== Creatine kinase B-type (CKB), Sus scrofa [Q29594] ==

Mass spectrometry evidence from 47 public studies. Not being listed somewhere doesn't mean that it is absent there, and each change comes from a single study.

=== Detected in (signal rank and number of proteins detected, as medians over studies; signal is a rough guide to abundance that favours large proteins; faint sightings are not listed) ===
* cerebral cortex	rank 7 of 4600 (1 study)
* caudate nucleus	rank 9 of 5100 (1 study)
* retina	rank 4 of 610 (3 studies, 1 to 6)
* pituitary gland	rank 17 of 6400 (1 study)
* jejunum	rank 13 of 1300 (1 study)
* jejunum (Sus scrofa domesticus with Porcine epidemic diarrhea virus)	rank 15 of 1300 (1 study)
* adenohypophysis	rank 33 of 2600 (1 study)
* pancreatic ductal organoids	rank 66 of 8300 (1 study)
* IPEC-J2 cells	rank 68 of 2000 (1 study)
* small intestine submucosa	rank 57 of 1300 (1 study)
* IPEC-J2 cells (Sus scrofa with Salmonella enterica)	rank 74 of 2100 (1 study)
* jejunum	rank 100 of 3500 (1 study)
* artery	rank 150 of 2100 (1 study)
* ileum	rank 210 of 3300 (1 study)
* stomach fundus	rank 220 of 2400 (1 study)
* stomach pylorus	rank 260 of 3000 (1 study)
* duodenum	rank 300 of 3500 (1 study)
* right atrium	rank 400 of 5200 (1 study)
* endometrium	rank 400 of 5100 (1 study)
* skeletal muscle	rank 260 of 2100 (3 studies, 31 to 930)
* distal colon	rank 340 of 3200 (1 study)
* lung	rank 440 of 4600 (1 study)
* kidney	rank 400 of 3300 (1 study)
* lung lower lobe	rank 410 of 3200 (1 study)
* muscle satellite cells	rank 380 of 2700 (1 study)
* lung	rank 510 of 4200 (2 studies, 460 to 560)
* breast	rank 380 of 2200 (1 study)
* left atrium	rank 610 of 5200 (1 study)
* heart	rank 320 of 1400 (1 study)
* proximal colon	rank 530 of 3500 (1 study)
* heart	rank 370 of 1700 (3 studies, 200 to 630)
* lung upper lobe	rank 490 of 2900 (1 study)
* longissimus dorsi muscle	rank 720 of 5100 (1 study)
* heart left ventricle	rank 500 of 2400 (2 studies, 400 to 610)
* left ventricle	rank 740 of 5000 (1 study)
* cerebrospinal fluid	rank 290 of 740 (1 study)
* mandibular alveolar bone	rank 220 of 400 (1 study)
* maxillary alveolar bone	rank 230 of 430 (1 study)
* cecum	rank 680 of 3500 (1 study)
* liver	rank 720 of 3700 (2 studies, 220 to 1200)
* anterior pituitary cells	rank 940 of 6400 (1 study)
* blood plasma	rank 390 of 1000 (1 study)
* granulosa cells	rank 750 of 3100 (1 study)
* pancreas	rank 1100 of 6500 (2 studies, 780 to 1500)
* right ventricle	rank 1100 of 5000 (1 study)
* skeletal muscle (thigh)	rank 770 of 1700 (1 study)
* skeletal muscle (upper arm)	rank 760 of 1600 (1 study)
* vocal fold	rank 940 of 1600 (1 study)
* oocytes	rank 980 of 1700 (1 study)

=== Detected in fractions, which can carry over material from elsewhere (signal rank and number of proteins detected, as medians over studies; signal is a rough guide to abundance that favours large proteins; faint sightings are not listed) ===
* gastric parietal cells, tubulovesicles	rank 40 of 2400 (1 study)
* gastric parietal cells, stimulation-associated vesicles	rank 42 of 2400 (1 study)
* small intestine, extracellular matrix	rank 54 of 700 (1 study)
* oviductal fluid, extracellular vesicles	rank 39 of 180 (1 study)
* kidney, cytosol	rank 120 of 1600 (1 study)
* stomach, extracellular matrix	rank 92 of 560 (1 study)
* seminal plasma, extracellular vesicles	rank 190 of 1500 (4 studies, 170 to 260)
* small intestine, decellularized extracellular matrix	rank 94 of 320 (1 study)
* artery, decellularized extracellular matrix	rank 290 of 2400 (1 study)

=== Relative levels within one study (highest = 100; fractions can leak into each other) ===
* right atrium 100, left atrium 54, left ventricle 39, right ventricle 17

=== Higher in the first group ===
* 240 days vs 60 days of age [backfat of Ningxiang barrow pigs]: 1.7-fold (n=3)
* abdominal sepsis with early APRV vs sham laparotomy [blood plasma of female Yorkshire pigs depleted of abundant proteins, 36 h into the experiment]: 2.2-fold (n=4)
* MIDY (mutant INS gene induced diabetes) vs wild type [liver of two-year-old female pigs]: 3.2-fold (n=4)
* DMD exon 52 deletion vs wild type, younger than 1 week [skeletal muscle of domestic pigs]: 2.1-fold (n=4)

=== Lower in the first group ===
* 6 months vs 0 months old, large-body Lijiang pigs [longissimus dorsi muscle of large-body Lijiang pigs]: 1.7-fold (n=3)
* 6 months vs 0 months old, small-body Lijiang pigs [longissimus dorsi muscle of small-body Lijiang pigs]: 2.2-fold (n=3)
* differentiated vs proliferating, DMD [satellite cells isolated from skeletal muscle of 3-day-old pigs and expanded in culture]: 1.8-fold (n=4)

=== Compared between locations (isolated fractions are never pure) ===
* right atrium vs right ventricle [heart tissue biopsies of pigs]: 4.5-fold higher (n=3)